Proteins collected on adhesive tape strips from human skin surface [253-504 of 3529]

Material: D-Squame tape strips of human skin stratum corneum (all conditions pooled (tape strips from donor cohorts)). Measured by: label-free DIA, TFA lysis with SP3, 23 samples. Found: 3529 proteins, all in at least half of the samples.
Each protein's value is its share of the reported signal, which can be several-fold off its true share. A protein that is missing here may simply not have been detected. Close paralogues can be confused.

rank,gene,accession,protein name,share (ppm),seen in
253,CAPN1,P07384,Calpain-1 catalytic subunit,310,23/23
254,SNRPB,P14678,Small nuclear ribonucleoprotein-associated proteins B and B',300,23/23
255,H2BC5,P58876,Histone H2B type 1-D,300,21/23
256,ARF5,P84085,ADP-ribosylation factor 5,300,23/23
257,PSME1,Q06323,Proteasome activator complex subunit 1,300,23/23
258,RPL5,P46777,Large ribosomal subunit protein uL18,300,23/23
259,CTSH,P09668,Pro-cathepsin H,300,23/23
260,RPL18,Q07020,Large ribosomal subunit protein eL18,300,22/23
261,GGH,Q92820,Gamma-glutamyl hydrolase,300,23/23
262,SERPINB7,O75635,Serpin B7,300,23/23
263,RHOA,P61586,Transforming protein RhoA,300,23/23
264,RPL35,P42766,Large ribosomal subunit protein uL29,300,22/23
265,RPL4,P36578,Large ribosomal subunit protein uL4,290,23/23
266,SULT2B1,O00204,Sulfotransferase 2B1,290,22/23
267,RPL26,P61254,Large ribosomal subunit protein uL24,290,23/23
268,RAC2,P15153,Ras-related C3 botulinum toxin substrate 2,290,23/23
269,CAPG,P40121,Macrophage-capping protein,290,23/23
270,RAB11B,Q15907,Ras-related protein Rab-11B,290,23/23
271,IGLL5,B9A064,Immunoglobulin lambda-like polypeptide 5,290,23/23
272,EEF1D,P29692,Elongation factor 1-delta,290,22/23
273,RPL13A,P40429,Large ribosomal subunit protein uL13,290,23/23
274,SNRPD3,P62318,Small nuclear ribonucleoprotein Sm D3,280,23/23
275,MYH9,P35579,Myosin-9,280,23/23
276,RPS15,P62841,Small ribosomal subunit protein uS19,280,23/23
277,RAB5A,P20339,Ras-related protein Rab-5A,280,23/23
278,PLBD1,Q6P4A8,Phospholipase B-like 1,280,23/23
279,EIF6,P56537,Eukaryotic translation initiation factor 6,280,23/23
280,SUB1,P53999,Activated RNA polymerase II transcriptional coactivator p15,280,23/23
281,FAU,P62861,Ubiquitin-like FUBI-ribosomal protein eS30 fusion protein,280,22/23
282,PSMB4,P28070,Proteasome subunit beta type-4,280,23/23
283,ATP5F1A,P25705,"ATP synthase F(1) complex subunit alpha, mitochondrial",280,23/23
284,GLTP,Q9NZD2,Glycolipid transfer protein,270,23/23
285,ACTN4,O43707,Alpha-actinin-4,270,23/23
286,H2BC26,Q8N257,Histone H2B type 3-B,270,20/23
287,PSMB1,P20618,Proteasome subunit beta type-1,270,23/23
288,HNRNPA1,P09651,Heterogeneous nuclear ribonucleoprotein A1,260,23/23
289,PSMA3,P25788,Proteasome subunit alpha type-3,260,23/23
290,RPS4X,P62701,"Small ribosomal subunit protein eS4, X isoform",260,23/23
291,PPL,O60437,Periplakin,260,23/23
292,RPL21,P46778,Large ribosomal subunit protein eL21,260,22/23
293,IFI30,P13284,Gamma-interferon-inducible lysosomal thiol reductase,260,23/23
294,S100P,P25815,Protein S100-P,260,23/23
295,ANXA5,P08758,Annexin A5,260,23/23
296,HNRNPC,P07910,Heterogeneous nuclear ribonucleoproteins C1/C2,260,23/23
297,YWHAQ,P27348,14-3-3 protein theta,260,23/23
298,SOD1,P00441,Superoxide dismutase [Cu-Zn],250,23/23
299,GPI,P06744,Glucose-6-phosphate isomerase,250,23/23
300,ACP7,Q6ZNF0,Acid phosphatase type 7,250,23/23
301,PSMB6,P28072,Proteasome subunit beta type-6,250,23/23
302,ACTR2,P61160,Actin-related protein 2,250,23/23
303,QSOX1,O00391,Sulfhydryl oxidase 1,250,23/23
304,DUSP14,O95147,Dual specificity protein phosphatase 14,250,23/23
305,APOD,P05090,Apolipoprotein D,240,23/23
306,NEU2,Q9Y3R4,Sialidase-2,240,23/23
307,H1-0,P07305,Histone H1.0,240,23/23
308,SNRPGP15/SNRPG,A8MWD9,Putative small nuclear ribonucleoprotein G-like protein 15,240,23/23
309,RPLP0,P05388,Large ribosomal subunit protein uL10,240,23/23
310,RPL29,P47914,Large ribosomal subunit protein eL29,240,22/23
311,CLIC1,O00299,Chloride intracellular channel protein 1,240,23/23
312,IL36RN,Q9UBH0,Interleukin-36 receptor antagonist protein,240,22/23
313,CD59,P13987,CD59 glycoprotein,230,23/23
314,SRSF3,P84103,Serine/arginine-rich splicing factor 3,230,23/23
315,SNRPD2,P62316,Small nuclear ribonucleoprotein Sm D2,230,23/23
316,RPL28,P46779,Large ribosomal subunit protein eL28,230,23/23
317,ASAH1,Q13510,Acid ceramidase,230,23/23
318,RPL15,P61313,Large ribosomal subunit protein eL15,230,23/23
319,SNRPE,P62304,Small nuclear ribonucleoprotein E,230,22/23
320,RPL7,P18124,Large ribosomal subunit protein uL30,230,23/23
321,PSAPL1,Q6NUJ1,Proactivator polypeptide-like 1,230,23/23
322,MDH2,P40926,"Malate dehydrogenase, mitochondrial",230,23/23
323,KRT4,P19013,"Keratin, type II cytoskeletal 4",230,17/23
324,SERPINB1,P30740,Leukocyte elastase inhibitor,230,23/23
325,RPL32,P62910,Large ribosomal subunit protein eL32,230,23/23
326,SERPINA3,P01011,Alpha-1-antichymotrypsin,220,23/23
327,SERPINB8,P50452,Serpin B8,220,23/23
328,UBE2V2,Q15819,Ubiquitin-conjugating enzyme E2 variant 2,220,23/23
329,ACP3,P15309,Prostatic acid phosphatase,220,23/23
330,VDAC1,P21796,Non-selective voltage-gated ion channel VDAC1,220,23/23
331,GLO1,Q04760,Lactoylglutathione lyase,220,23/23
332,KLK8,O60259,Kallikrein-8,220,23/23
333,S100A4,P26447,Protein S100-A4,220,23/23
334,TRIM29,Q14134,Tripartite motif-containing protein 29,220,23/23
335,ME1,P48163,NADP-dependent malic enzyme,220,23/23
336,SYNGR2,O43760,Synaptogyrin-2,220,21/23
337,HNRNPK,P61978,Heterogeneous nuclear ribonucleoprotein K,220,23/23
338,RPL19,P84098,Large ribosomal subunit protein eL19,220,23/23
339,RPS24,P62847,Small ribosomal subunit protein eS24,220,23/23
340,GSTO1,P78417,Glutathione S-transferase omega-1,210,23/23
341,LCP1,P13796,Plastin-2,210,23/23
342,ANXA4,P09525,Annexin A4,210,23/23
343,RPL24,P83731,Large ribosomal subunit protein eL24,210,23/23
344,CST3,P01034,Cystatin-C,210,23/23
345,RPS6,P62753,Small ribosomal subunit protein eS6,210,22/23
346,CDC42,P60953,Cell division control protein 42 homolog,210,23/23
347,LAMP1,P11279,Lysosome-associated membrane glycoprotein 1,210,23/23
348,RAB25,P57735,Ras-related protein Rab-25,210,23/23
349,UBE2N,P61088,Ubiquitin-conjugating enzyme E2 N,210,23/23
350,SLC25A5,P05141,ADP/ATP translocase 2,210,23/23
351,TPP1,O14773,Tripeptidyl-peptidase 1,210,23/23
352,SERPINB2,P05120,Plasminogen activator inhibitor 2,210,23/23
353,TMED10,P49755,Transmembrane emp24 domain-containing protein 10,210,23/23
354,RPL17,P18621,Large ribosomal subunit protein uL22,210,23/23
355,ECM1,Q16610,Extracellular matrix protein 1,210,23/23
356,MYH7,P12883,Myosin-7,200,22/23
357,UBE2D3,P61077,Ubiquitin-conjugating enzyme E2 D3,200,23/23
358,TPM3,P06753,Tropomyosin alpha-3 chain,200,22/23
359,CKAP4,Q07065,Cytoskeleton-associated protein 4,200,23/23
360,TOLLIP,Q9H0E2,Toll-interacting protein,200,23/23
361,PRSS8,Q16651,Prostasin,200,23/23
362,CA2,P00918,Carbonic anhydrase 2,200,23/23
363,EIF4A3,P38919,Eukaryotic initiation factor 4A-III,200,23/23
364,PSMB5,P28074,Proteasome subunit beta type-5,200,23/23
365,RPL38,P63173,Large ribosomal subunit protein eL38,200,22/23
366,PFAS,O15067,Phosphoribosylformylglycinamidine synthase,200,20/23
367,NUDT5,Q9UKK9,ADP-sugar pyrophosphatase,200,23/23
368,DSTN,P60981,Destrin,190,23/23
369,HNRNPM,P52272,Heterogeneous nuclear ribonucleoprotein M,190,23/23
370,PA2G4,Q9UQ80,Proliferation-associated protein 2G4,190,23/23
371,POF1B,Q8WVV4,Protein POF1B,190,23/23
372,MGST2,Q99735,Microsomal glutathione S-transferase 2,190,22/23
373,RPS23,P62266,Small ribosomal subunit protein uS12,190,23/23
374,ARPC5,O15511,Actin-related protein 2/3 complex subunit 5,190,23/23
375,SEC61B,P60468,Protein transport protein Sec61 subunit beta,190,23/23
376,VAT1,Q99536,Synaptic vesicle membrane protein VAT-1 homolog,190,23/23
377,UBE2V1,Q13404,Ubiquitin-conjugating enzyme E2 variant 1,190,23/23
378,A2ML1,A8K2U0,Alpha-2-macroglobulin-like protein 1,190,23/23
379,PLS3,P13797,Plastin-3,190,23/23
380,PSME2,Q9UL46,Proteasome activator complex subunit 2,190,23/23
381,PCBP1,Q15365,Poly(rC)-binding protein 1,190,23/23
382,RPL18A,Q02543,Large ribosomal subunit protein eL20,180,23/23
383,HSP90B1,P14625,Endoplasmin,180,23/23
384,HMGA1,P17096,High mobility group protein HMG-I/HMG-Y,180,19/23
385,HMGB1,P09429,High mobility group protein B1,180,21/23
386,NAMPT,P43490,Nicotinamide phosphoribosyltransferase,180,23/23
387,EIF2S3,P41091,Eukaryotic translation initiation factor 2 subunit 3,180,23/23
388,VCL,P18206,Vinculin,180,23/23
389,CYB5R2,Q6BCY4,NADH-cytochrome b5 reductase 2,180,23/23
390,PSMC1,P62191,26S proteasome regulatory subunit 4,180,23/23
391,PSMB2,P49721,Proteasome subunit beta type-2,180,23/23
392,PGM2,Q96G03,Phosphopentomutase,180,23/23
393,MSN,P26038,Moesin,180,23/23
394,RPL10,P27635,Large ribosomal subunit protein uL16,180,23/23
395,RPL36A,P83881,Large ribosomal subunit protein eL42,180,23/23
396,MIF,P14174,Macrophage migration inhibitory factor,170,23/23
397,SERBP1,Q8NC51,SERPINE1 mRNA-binding protein 1,170,22/23
398,CANX,P27824,Calnexin,170,23/23
399,AZU1,P20160,Azurocidin,170,21/23
400,AHCY,P23526,Adenosylhomocysteinase,170,23/23
401,KLK13,Q9UKR3,Kallikrein-13,170,23/23
402,PIP,P12273,Prolactin-inducible protein,170,22/23
403,CCT8,P50990,T-complex protein 1 subunit theta,170,23/23
404,KLK11,Q9UBX7,Kallikrein-11,170,23/23
405,TMED9,Q9BVK6,Transmembrane emp24 domain-containing protein 9,170,23/23
406,RPL39/RPL39P5,P62891,Large ribosomal subunit protein eL39,170,15/23
407,SSR4,P51571,Translocon-associated protein subunit delta,160,23/23
408,HEBP2,Q9Y5Z4,Heme-binding protein 2,160,23/23
409,HSPE1,P61604,"10 kDa heat shock protein, mitochondrial",160,23/23
410,VIM,P08670,Vimentin,160,23/23
411,ANXA8,P13928,Annexin A8,160,23/23
412,RAB1A,P62820,Ras-related protein Rab-1A,160,23/23
413,GLUL,P15104,Glutamine synthetase,160,23/23
414,ARL8B,Q9NVJ2,ADP-ribosylation factor-like protein 8B,160,23/23
415,HNRNPA2B1,P22626,Heterogeneous nuclear ribonucleoproteins A2/B1,160,23/23
416,RPS27,P42677,Small ribosomal subunit protein eS27,160,22/23
417,ALDH9A1,P49189,4-trimethylaminobutyraldehyde dehydrogenase,160,23/23
418,SOD2,P04179,"Superoxide dismutase [Mn], mitochondrial",160,23/23
419,ARF3,P61204,ADP-ribosylation factor 3,160,23/23
420,PYCARD,Q9ULZ3,Apoptosis-associated speck-like protein containing a CARD,160,23/23
421,NT5C3A,Q9H0P0,Cytosolic 5'-nucleotidase 3A,160,22/23
422,BCAP31,P51572,B-cell receptor-associated protein 31,160,23/23
423,NUTF2,P61970,Nuclear transport factor 2,160,22/23
424,RPS5,P46782,Small ribosomal subunit protein uS7,160,22/23
425,ARPC5L,Q9BPX5,Actin-related protein 2/3 complex subunit 5-like protein,160,22/23
426,H2AZ1/H2AZ2,P0C0S5,Histone H2A.Z,150,22/23
427,FLNB,O75369,Filamin-B,150,23/23
428,YBX3,P16989,Y-box-binding protein 3,150,23/23
429,QPCT,Q16769,Glutaminyl-peptide cyclotransferase,150,23/23
430,SCPEP1,Q9HB40,Retinoid-inducible serine carboxypeptidase,150,23/23
431,LAMP2,P13473,Lysosome-associated membrane glycoprotein 2,150,22/23
432,RPL9,P32969,Large ribosomal subunit protein uL6,150,23/23
433,COX4I1,P13073,"Cytochrome c oxidase subunit 4 isoform 1, mitochondrial",150,23/23
434,BTF3,P20290,Transcription factor BTF3,150,21/23
435,CALR,P27797,Calreticulin,150,23/23
436,LYPLA1,O75608,Acyl-protein thioesterase 1,150,23/23
437,ATP6V1G1,O75348,V-type proton ATPase subunit G 1,150,23/23
438,IDH1,O75874,Isocitrate dehydrogenase [NADP] cytoplasmic,150,23/23
439,CBR1,P16152,Carbonyl reductase [NADPH] 1,150,23/23
440,EIF2S1,P05198,Eukaryotic translation initiation factor 2 subunit 1,150,23/23
441,CHMP4B,Q9H444,Charged multivesicular body protein 4b,150,23/23
442,QDPR,P09417,Dihydropteridine reductase,150,20/23
443,IQGAP1,P46940,Ras GTPase-activating-like protein IQGAP1,140,23/23
444,CKM,P06732,Creatine kinase M-type,140,22/23
445,ALDH3A2,P51648,Aldehyde dehydrogenase family 3 member A2,140,23/23
446,AKR1B10,O60218,Aldo-keto reductase family 1 member B10,140,23/23
447,HARS1,P12081,"Histidine--tRNA ligase, cytoplasmic",140,23/23
448,ANXA11,P50995,Annexin A11,140,23/23
449,SFPQ,P23246,"Splicing factor, proline- and glutamine-rich",140,23/23
450,ELANE,P08246,Neutrophil elastase,140,23/23
451,NAXE,Q8NCW5,NAD(P)H-hydrate epimerase,140,23/23
452,COX6C,P09669,Cytochrome c oxidase subunit 6C,140,23/23
453,KRT77,Q7Z794,"Keratin, type II cytoskeletal 1b",140,23/23
454,RNH1,P13489,Ribonuclease inhibitor,140,23/23
455,PSMD7,P51665,26S proteasome non-ATPase regulatory subunit 7,140,23/23
456,DNASE1L2,Q92874,Deoxyribonuclease-1-like 2,140,23/23
457,GDPD3,Q7L5L3,Lysophospholipase D GDPD3,130,23/23
458,HSD17B4,P51659,Peroxisomal multifunctional enzyme type 2,130,23/23
459,PDIA6,Q15084,Protein disulfide-isomerase A6,130,23/23
460,ACP1,P24666,Low molecular weight phosphotyrosine protein phosphatase,130,23/23
461,FAM25A/FAM25C/FAM25G,B3EWG3,Protein FAM25A,130,22/23
462,RPS12,P25398,Small ribosomal subunit protein eS12,130,23/23
463,RAD23B,P54727,UV excision repair protein RAD23 homolog B,130,22/23
464,SERPINB6,P35237,Serpin B6,130,23/23
465,H1-3,P16402,Histone H1.3,130,16/23
466,PITPNA,Q00169,Phosphatidylinositol transfer protein alpha isoform,130,23/23
467,NAGK,Q9UJ70,N-acetyl-D-glucosamine kinase,130,23/23
468,G6PD,P11413,Glucose-6-phosphate 1-dehydrogenase,130,23/23
469,APRT,P07741,Adenine phosphoribosyltransferase,130,23/23
470,CARD18,P57730,Caspase recruitment domain-containing protein 18,130,22/23
471,HSPA2,P54652,Heat shock-related 70 kDa protein 2,130,23/23
472,PITHD1,Q9GZP4,PITH domain-containing protein 1,130,23/23
473,ATP5PO,P48047,"ATP synthase peripheral stalk subunit OSCP, mitochondrial",130,22/23
474,ORM2,P19652,Alpha-1-acid glycoprotein 2,130,22/23
475,HEXB,P07686,Beta-hexosaminidase subunit beta,130,23/23
476,ATP5F1B,P06576,"ATP synthase F(1) complex subunit beta, mitochondrial",130,23/23
477,PI3,P19957,Elafin,120,22/23
478,SPTBN2,O15020,"Spectrin beta chain, non-erythrocytic 2",120,22/23
479,CRYAB,P02511,Alpha-crystallin B chain,120,23/23
480,PDCD10,Q9BUL8,Programmed cell death protein 10,120,21/23
481,ANXA7,P20073,Annexin A7,120,23/23
482,AHNAK,Q09666,Neuroblast differentiation-associated protein AHNAK,120,23/23
483,ATP6V1E1,P36543,V-type proton ATPase subunit E 1,120,23/23
484,NPEPPS,P55786,Puromycin-sensitive aminopeptidase,120,23/23
485,RAB2A,P61019,Ras-related protein Rab-2A,120,23/23
486,ANKRD22,Q5VYY1,Ankyrin repeat domain-containing protein 22,120,23/23
487,IL37,Q9NZH6,Interleukin-37,120,23/23
488,OTUB1,Q96FW1,Ubiquitin thioesterase OTUB1,120,23/23
489,DMKN,Q6E0U4,Dermokine,120,23/23
490,TWF1,Q12792,Twinfilin-1,120,23/23
491,UFC1,Q9Y3C8,Ubiquitin-fold modifier-conjugating enzyme 1,120,21/23
492,CTSG,P08311,Cathepsin G,120,23/23
493,ATP6V1A,P38606,V-type proton ATPase catalytic subunit A,120,23/23
494,REXO2,Q9Y3B8,"Oligoribonuclease, mitochondrial",120,23/23
495,HPRT1,P00492,Hypoxanthine-guanine phosphoribosyltransferase,120,23/23
496,RAP1A,P62834,Ras-related protein Rap-1A,120,23/23
497,CPM,P14384,Carboxypeptidase M,120,23/23
498,CMPK1,P30085,UMP-CMP kinase,120,22/23
499,RPS17,P08708,Small ribosomal subunit protein eS17,120,23/23
500,PHGDH,O43175,D-3-phosphoglycerate dehydrogenase,120,23/23
501,H2AC4/H2AC25,P04908,Histone H2A type 1-B/E,120,16/23
502,ARHGDIB,P52566,Rho GDP-dissociation inhibitor 2,120,23/23
503,ACTR1A,P61163,Alpha-centractin,120,23/23
504,TMED2,Q15363,Transmembrane emp24 domain-containing protein 2,120,23/23